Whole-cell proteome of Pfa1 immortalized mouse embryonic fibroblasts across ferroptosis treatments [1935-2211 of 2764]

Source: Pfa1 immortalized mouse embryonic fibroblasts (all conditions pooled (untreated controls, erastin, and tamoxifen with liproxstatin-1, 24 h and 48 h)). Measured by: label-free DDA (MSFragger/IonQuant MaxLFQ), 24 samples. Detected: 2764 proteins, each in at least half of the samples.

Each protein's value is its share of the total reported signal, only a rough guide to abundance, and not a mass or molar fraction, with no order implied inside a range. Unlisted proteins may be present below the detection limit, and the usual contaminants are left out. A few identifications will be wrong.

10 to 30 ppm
gene,protein
Abcc1,Multidrug resistance-associated protein 1
Abcf3,ATP-binding cassette sub-family F member 3
Acot13,Acyl-coenzyme A thioesterase 13
Acsl3,Fatty acid CoA ligase Acsl3
Afdn,Afadin
Afg3l2,Mitochondrial inner membrane m-AAA protease component AFG3L2
Ahsa2,Activator of 90 kDa heat shock protein ATPase homolog 2
Aip,AH receptor-interacting protein
Ak1,Adenylate kinase isoenzyme 1
Akap1,"A-kinase anchor protein 1, mitochondrial"
Akr1a1,Aldo-keto reductase family 1 member A1
Aldh3a2,Aldehyde dehydrogenase family 3 member A2
Anapc4,Anaphase-promoting complex subunit 4
Ap1m1,AP-1 complex subunit mu-1
Ap1s1,AP-1 complex subunit sigma-1A
Asah1,Acid ceramidase
Atl2,Atlastin-2
Atl3,Atlastin-3
Atp6ap2,Renin receptor
Atp6v1h,V-type proton ATPase subunit H
Atrnl1,Attractin-like protein 1
Bid,BH3-interacting domain death agonist
Bpnt2,"Golgi-resident adenosine 3',5'-bisphosphate 3'-phosphatase"
Brd2,Bromodomain-containing protein 2
Brk1,Protein BRICK1
Cab39,Calcium-binding protein 39
Calm1,Calmodulin-1
Cbfb,Core-binding factor subunit beta
Ccdc124,Coiled-coil domain-containing protein 124
Ccnb1,G2/mitotic-specific cyclin-B1
Cdc73,Parafibromin
Cdk2,Cyclin-dependent kinase 2
Cebpb,CCAAT/enhancer-binding protein beta
Cggbp1,CGG triplet repeat-binding protein 1
Champ1,Chromosome alignment-maintaining phosphoprotein 1
Chchd6,MICOS complex subunit Mic25
Chd6,Chromodomain-helicase-DNA-binding protein 6
Chmp5,Charged multivesicular body protein 5
Chp1,Calcineurin B homologous protein 1
Cmc1,COX assembly mitochondrial protein homolog
Commd3,COMM domain-containing protein 3
Commd9,COMM domain-containing protein 9
Cox7a2l,"Cytochrome c oxidase subunit 7A-related protein, mitochondrial"
Cpsf7,Cleavage and polyadenylation specificity factor subunit 7
Crk,Adapter molecule crk
Crnkl1,Crooked neck-like protein 1
Cryzl1,Quinone oxidoreductase-like protein 1
Csrp2,Cysteine and glycine-rich protein 2
Ctbp1,C-terminal-binding protein 1
Ctnnbl1,Beta-catenin-like protein 1
Cul5,Cullin-5
Ddah1,"N(G),N(G)-dimethylarginine dimethylaminohydrolase 1"
Ddx31,ATP-dependent DNA helicase DDX31
Dhrs7b,Dehydrogenase/reductase SDR family member 7B
Diaph1,Protein diaphanous homolog 1
Dip2b,Disco-interacting protein 2 homolog B
DMYSFLQDMGLK,Alpha-2-macroglobulin
Dnajc10,DnaJ homolog subfamily C member 10
Dnajc11,DnaJ homolog subfamily C member 11
Dnph1,5-hydroxymethyl-dUMP N-hydrolase
Dr1,Protein Dr1
DSCC1,Sister chromatid cohesion protein DCC1
Dusp3,Dual specificity protein phosphatase 3
Ecd,Protein ecdysoneless homolog
Efl1,Elongation factor-like GTPase 1
Eif2ak2,"Interferon-induced, double-stranded RNA-activated protein kinase"
Eif2b2,Translation initiation factor eIF2B subunit beta
Eif4e2,Eukaryotic translation initiation factor 4E type 2
Elp3,Elongator complex protein 3
Emb,Embigin
Emg1,Ribosomal RNA small subunit methyltransferase NEP1
Eml4,Echinoderm microtubule-associated protein-like 4
Erc1,ELKS/Rab6-interacting/CAST family member 1
Ermp1,Endoplasmic reticulum metallopeptidase 1
Exosc10,Exosome complex component 10
Exosc6,Exosome complex component MTR3
Exosc7,Exosome complex exonuclease RRP42
Fam114a2,Protein FAM114A2
Fdft1,Squalene synthase
Flot2,Flotillin-2
Fnta,Protein farnesyltransferase/geranylgeranyltransferase type-1 subunit alpha
Fundc2,FUN14 domain-containing protein 2
Gba1,Lysosomal acid glucosylceramidase
Gcsh,"Glycine cleavage system H protein, mitochondrial"
Gdi1,Rab GDP dissociation inhibitor alpha
Get4,Golgi to ER traffic protein 4 homolog
Glmp,Glycosylated lysosomal membrane protein
Gtf2b,Transcription initiation factor IIB
Gtpbp1,GTP-binding protein 1
Hacd2,Very-long-chain (3R)-3-hydroxyacyl-CoA dehydratase 2
Hexim1,Protein HEXIM1
Hibadh,"3-hydroxyisobutyrate dehydrogenase, mitochondrial"
Hmga2,High mobility group protein HMGI-C
Hmgn3,High mobility group nucleosome-binding domain-containing protein 3
Hook3,Protein Hook homolog 3
Hspa1b,Heat shock 70 kDa protein 1B
Htra2,"Serine protease HTRA2, mitochondrial"
Imp3,U3 small nucleolar ribonucleoprotein protein IMP3
Imp4,U3 small nucleolar ribonucleoprotein protein IMP4
Inf2,Inverted formin-2
Itpr3,"Inositol 1,4,5-trisphosphate-gated calcium channel ITPR3"
Ivd,"Isovaleryl-CoA dehydrogenase, mitochondrial"
Iws1,Protein IWS1 homolog
Jmjd6,Bifunctional arginine demethylase and lysyl-hydroxylase JMJD6
Kctd5,BTB/POZ domain-containing protein KCTD5
Kif20a,Kinesin-like protein KIF20A
Kif2a,Kinesin-like protein KIF2A
Klhdc4,Kelch domain-containing protein 4
Lama5,Laminin subunit alpha-5
Lgals9,Galectin-9
Lgmn,Legumain
Lpcat1,Lysophosphatidylcholine acyltransferase 1
Lsg1,Large subunit GTPase 1 homolog
Lsm8,U6 snRNA-associated Sm-like protein LSm8
Ltn1,E3 ubiquitin-protein ligase listerin
Lzic,Protein LZIC
Map1lc3b,Microtubule-associated protein 1 light chain 3 beta
Map2k2,Dual specificity mitogen-activated protein kinase kinase 2
Map2k4,Dual specificity mitogen-activated protein kinase kinase 4
Map3k20,Mitogen-activated protein kinase kinase kinase 20
Marchf5,E3 ubiquitin-protein ligase MARCHF5
Mccc1,"Methylcrotonoyl-CoA carboxylase subunit alpha, mitochondrial"
Mkln1,Muskelin
Mnat1,CDK-activating kinase assembly factor MAT1
Mrpl19,Large ribosomal subunit protein bL19m
Mrpl4,Large ribosomal subunit protein uL4m
Mrpl40,Large ribosomal subunit protein mL40
Mrpl41,Large ribosomal subunit protein mL41
Mrpl49,Large ribosomal subunit protein mL49
Mrpl50,Large ribosomal subunit protein mL50
Mrpl9,Large ribosomal subunit protein bL9m
Mrps25,Small ribosomal subunit protein mS25
Mrps35,Small ribosomal subunit protein mS35
Msmo1,Methylsterol monooxygenase 1
Ncdn,Neurochondrin
Nckap1,Nck-associated protein 1
Ncln,BOS complex subunit NCLN
Ndc1,Nucleoporin NDC1
Ndufa13,NADH dehydrogenase [ubiquinone] 1 alpha subcomplex subunit 13
Ndufa2,NADH dehydrogenase [ubiquinone] 1 alpha subcomplex subunit 2
Ndufa6,NADH dehydrogenase [ubiquinone] 1 alpha subcomplex subunit 6
Ndufa7,NADH dehydrogenase [ubiquinone] 1 alpha subcomplex subunit 7
Ndufaf2,NADH dehydrogenase [ubiquinone] 1 alpha subcomplex assembly factor 2
Ndufaf7,"Protein arginine methyltransferase NDUFAF7, mitochondrial"
Ndufb11,"NADH dehydrogenase [ubiquinone] 1 beta subcomplex subunit 11, mitochondrial"
Ndufb5,"NADH dehydrogenase [ubiquinone] 1 beta subcomplex subunit 5, mitochondrial"
Ndufs7,"NADH dehydrogenase [ubiquinone] iron-sulfur protein 7, mitochondrial"
Ndufs8,"NADH dehydrogenase [ubiquinone] iron-sulfur protein 8, mitochondrial"
Necap1,Adaptin ear-binding coat-associated protein 1
Nepro,Nucleolus and neural progenitor protein
Nfic,Nuclear factor 1 C-type
Nmd3,60S ribosomal export protein NMD3
Nol9,Polynucleotide 5'-hydroxyl-kinase NOL9
Nop53,Ribosome biogenesis protein NOP53
Nop9,Nucleolar protein 9
Nubp2,Cytosolic Fe-S cluster assembly factor NUBP2
Nucb1,Nucleobindin-1
Nup188,Nucleoporin NUP188
Nup88,Nuclear pore complex protein Nup88
Oxsr1,Serine/threonine-protein kinase OSR1
Pafah1b3,Platelet-activating factor acetylhydrolase IB subunit alpha1
Pam16,Mitochondrial import inner membrane translocase subunit TIM16
Pbdc1,Protein PBDC1
Pcyox1l,Prenylcysteine oxidase 1-like
Pdcd10,Programmed cell death protein 10
Pdia5,Protein disulfide-isomerase A5
Pdlim2,PDZ and LIM domain protein 2
Pdxk,Pyridoxal kinase
Pfas,Phosphoribosylformylglycinamidine synthase
Pgls,6-phosphogluconolactonase
Pih1d1,PIH1 domain-containing protein 1
Pimreg,Protein PIMREG
Plpbp,Pyridoxal phosphate homeostasis protein
Plxnb2,Plexin-B2
Poglut2,Protein O-glucosyltransferase 2
Poldip2,Polymerase delta-interacting protein 2
Polr1g,DNA-directed RNA polymerase I subunit RPA34
Polr2e,"DNA-directed RNA polymerases I, II, and III subunit RPABC1"
Polr2h,"DNA-directed RNA polymerases I, II, and III subunit RPABC3"
Ppat,Amidophosphoribosyltransferase
Ppih,Peptidyl-prolyl cis-trans isomerase H
Ppil3,Peptidyl-prolyl cis-trans isomerase-like 3
Ppp5c,Serine/threonine-protein phosphatase 5
Pqbp1,Polyglutamine-binding protein 1
Prkaa1,5'-AMP-activated protein kinase catalytic subunit alpha-1
Prkcd,Protein kinase C delta type
Prrc1,Protein PRRC1
Psme4,Proteasome activator complex subunit 4
Psmg2,Proteasome assembly chaperone 2
Ptbp2,Polypyrimidine tract-binding protein 2
Ptbp3,Polypyrimidine tract-binding protein 3
Ptgr1,Prostaglandin reductase 1
Pus1,Pseudouridylate synthase 1 homolog
Pus7,Pseudouridylate synthase 7 homolog
Pwp1,Periodic tryptophan protein 1 homolog
Qrich1,Transcriptional regulator QRICH1
Rai14,Ankycorbin
Rap2b,Ras-related protein Rap-2b
Rbm22,Pre-mRNA-splicing factor RBM22
Rbx1,E3 ubiquitin-protein ligase RBX1
Rex1bd,Required for excision 1-B domain-containing protein
Rgs10,Regulator of G-protein signaling 10
Rhox5,Homeobox protein Rhox5
Riox2,Ribosomal oxygenase 2
Ripk1,Receptor-interacting serine/threonine-protein kinase 1
Rock2,Rho-associated protein kinase 2
Rsl24d1,Probable ribosome biogenesis protein RLP24
RtcA,RNA 3'-terminal phosphate cyclase
Rwdd4,RWD domain-containing protein 4
Saal1,Protein SAAL1
Sap130,Histone deacetylase complex subunit SAP130
Sar1b,Small COPII coat GTPase SAR1B
Sec11a,Signal peptidase complex catalytic subunit SEC11A
Selenof,Selenoprotein F
Septin8,Septin-8
Sh3bgrl3,SH3 domain-binding glutamic acid-rich-like protein 3
Slc1a5,Neutral amino acid transporter B(0)
Slc25a10,Mitochondrial dicarboxylate carrier
Slk,STE20-like serine/threonine-protein kinase
Smap1,Stromal membrane-associated protein 1
Smarcb1,SWI/SNF-related matrix-associated actin-dependent regulator of chromatin subfamily B member 1
Smarcc2,SWI/SNF complex subunit SMARCC2
Smndc1,Survival of motor neuron-related-splicing factor 30
Spag7,Sperm-associated antigen 7
Spata5,Ribosome biogenesis protein SPATA5
Srek1,Splicing regulatory glutamine/lysine-rich protein 1
Srp9,Signal recognition particle 9 kDa protein
Ssr2,Translocon-associated protein subunit beta
Stat3,Signal transducer and activator of transcription 3
Stau1,Double-stranded RNA-binding protein Staufen homolog 1
Stk3,Serine/threonine-protein kinase 3
Stt3b,Dolichyl-diphosphooligosaccharide--protein glycosyltransferase subunit STT3B
Surf6,Surfeit locus protein 6
Szrd1,SUZ RNA-binding domain-containing
Tacc3,Transforming acidic coiled-coil-containing protein 3
Tamm41,"Phosphatidate cytidylyltransferase, mitochondrial"
Tax1bp3,Tax1-binding protein 3
Tbc1d8b,TBC1 domain family member 8B
Tes,Testin
Tex10,Testis-expressed protein 10
Thoc2,THO complex subunit 2
Tm9sf2,Transmembrane 9 superfamily member 2
Tma16,Translation machinery-associated protein 16
Tmed4,Transmembrane emp24 domain-containing protein 4
Tmed5,Transmembrane emp24 domain-containing protein 5
Tmem11,"Transmembrane protein 11, mitochondrial"
Tmem165,Putative divalent cation/proton antiporter TMEM165
Tmem263,Transmembrane protein 263
Tmem97,Sigma intracellular receptor 2
Tmtc3,Protein O-mannosyl-transferase TMTC3
Tor1aip2,"Torsin-1A-interacting protein 2, isoform IFRG15"
Tor1b,Torsin-1B
Tpx2,Targeting protein for Xklp2
Trim32,E3 ubiquitin-protein ligase TRIM32
Trir,Telomerase RNA component interacting RNase
Trmt1l,tRNA (guanine(27)-N(2))-dimethyltransferase
Trmt2a,tRNA (uracil-5-)-methyltransferase homolog A
Trmt6,tRNA (adenine(58)-N(1))-methyltransferase non-catalytic subunit TRM6
Tsen34,tRNA-splicing endonuclease subunit Sen34
Tspo,Translocator protein
Ttc27,Tetratricopeptide repeat protein 27
Tyms,Thymidylate synthase
Ube4b,Ubiquitin conjugation factor E4 B
Ubr2,E3 ubiquitin-protein ligase UBR2
Usp19,Ubiquitin carboxyl-terminal hydrolase 19
Vamp8,Vesicle-associated membrane protein 8
Vasn,Vasorin
VFQPFFVELTMPYSVIR,Alpha-2-macroglobulin
Vps29,Vacuolar protein sorting-associated protein 29
Vrk1,Serine/threonine-protein kinase VRK1
Wdr55,WD repeat-containing protein 55
Xpo7,Exportin-7
Yipf5,Protein YIPF5
Ythdf3,YTH domain-containing family protein 3
Zc3h18,Zinc finger CCCH domain-containing protein 18
Znf593,Zinc finger protein 593
Znf622,Cytoplasmic 60S subunit biogenesis factor ZNF622